# GSTT2 – glutathione transferase in Macaca fascicularis

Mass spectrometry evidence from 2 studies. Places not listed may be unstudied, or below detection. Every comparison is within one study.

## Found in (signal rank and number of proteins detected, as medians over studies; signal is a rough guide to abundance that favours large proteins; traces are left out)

spinal cord  no. 740 of 5200 (1 study)
cerebral cortex  no. 810 of 5300 (1 study)
liver  no. 2000 of 4300 (1 study)